## VHA-A – V-type proton ATPase catalytic subunit A, Arabidopsis thaliana [O23654]

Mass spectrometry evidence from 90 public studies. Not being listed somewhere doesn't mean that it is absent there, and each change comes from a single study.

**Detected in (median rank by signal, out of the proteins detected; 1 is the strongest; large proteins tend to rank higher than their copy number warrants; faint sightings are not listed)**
root	no. 24 of 4800 (7 studies, 18 to 140)
leaf trichomes	no. 11 of 940 (1 study)
leaf epidermis (Arabidopsis thaliana with Fusarium graminearum)	no. 22 of 3600 (1 study)
leaf epidermis	no. 23 of 3700 (1 study)
shoot	no. 76 of 4100 (6 studies, 59 to 300)
cell suspension culture	no. 83 of 4800 (1 study)
whole plant	no. 96 of 4600 (5 studies, 52 to 670)
seedling	no. 88 of 3800 (21 studies, middle half 52 to 110)
seedling (Arabidopsis thaliana with Actinacidiphila cocklensis)	no. 87 of 2400 (1 study)
seedling (Arabidopsis thaliana with Actinacidiphila bryophytorum)	no. 87 of 2400 (1 study)
leaf	no. 100 of 2100 (17 studies, middle half 69 to 190)
cultured cells	no. 150 of 3500 (3 studies, 59 to 320)
rosette	no. 170 of 2500 (5 studies, 43 to 220)
embryo	no. 180 of 1900 (1 study)
mature pollen	no. 260 of 3700 (1 study)
dry seed	no. 360 of 2800 (1 study)
seed	no. 470 of 1400 (3 studies, 320 to 490)

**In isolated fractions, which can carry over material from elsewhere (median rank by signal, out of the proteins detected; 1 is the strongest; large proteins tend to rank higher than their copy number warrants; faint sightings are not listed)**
leaf, Golgi apparatus	no. 1 of 730 (1 study)
root, plasma membrane	no. 5 of 4800 (1 study)
inflorescence, nuclei-enriched extract	no. 15 of 3200 (1 study)
hypocotyl, membranes	no. 8 of 910 (1 study)
cultured cells, clathrin-coated vesicles	no. 16 of 3400 (1 study)
leaf, membranes	no. 17 of 2000 (2 studies, 4 to 30)
hypocotyl, cytosol	no. 32 of 2900 (1 study)
pollen, mitochondria	no. 26 of 880 (1 study)
leaf, ammonium sulfate fraction	no. 39 of 1300 (1 study)
cotyledon, soluble fraction	no. 46 of 1800 (1 study)
leaf, soluble fraction	no. 52 of 2000 (2 studies, 31 to 73)
leaf, plasmodesmata	no. 19 of 150 (1 study)
chloroplasts	no. 120 of 3700 (1 study)
leaf, lipid droplets	no. 32 of 140 (1 study)
leaf, cell wall	no. 140 of 2300 (1 study)
seed, monosomes	no. 280 of 6300 (1 study)
cell suspension culture, soluble fraction	no. 280 of 6000 (1 study)
seed, polysomes	no. 270 of 5300 (1 study)
leaf nuclei, nuclear extract	no. 170 of 1600 (1 study)
leaf apoplast, apoplastic fluid	no. 190 of 1400 (2 studies, 170 to 200)
leaf apoplast, apoplastic fluid (Arabidopsis thaliana with Albugo laibachii)	no. 250 of 2000 (1 study)
leaf, chloroplasts	no. 250 of 1400 (1 study)
leaf, apoplastic fluid	no. 250 of 1300 (1 study)
shoot, thylakoids	no. 440 of 2600 (1 study)
leaf, thylakoid membranes	no. 400 of 2000 (1 study)
leaf apoplast, apoplastic fluid (Arabidopsis thaliana with Albugo candida)	no. 410 of 2000 (1 study)

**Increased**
6 h after imbibition vs dry seeds [seeds of Arabidopsis thaliana Col-0]: 2.6× (n=3)

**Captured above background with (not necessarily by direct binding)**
AP-3β-GFP pull-down vs GFP alone [anti-GFP pull-downs from 7-day-old Arabidopsis thaliana seedlings expressing AP-3β-GFP vs anti-GFP pull-downs from 7-day-old Arabidopsis thaliana seedlings expressing GFP]: quantified only in AP-3β-GFP (n=2)
PNET1-TurboID pull-down vs wild type [streptavidin pull-downs of biotinylated proteins from 4-day-old Arabidopsis thaliana seedlings]: 3.3× (n=2)
AtMC3-GFP pull-down vs wild-type (no GFP) pull-down, both well-watered [anti-GFP pull-downs from 3-week-old Arabidopsis thaliana plants]: 3.3× (n=4)

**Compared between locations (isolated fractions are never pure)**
purified trichomes vs trichome-depleted leaf [Arabidopsis thaliana]: 2.7× higher (n=4)

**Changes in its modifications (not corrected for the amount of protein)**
K470 ubiquitination (K-ε-GG) (O23654): dexamethasone (10 µM, 6 h, VND7 induction) vs mock, in VND7-VP16-GR line [10-day-old Arabidopsis thaliana seedlings]: quantified only in VND7 mock (n=4)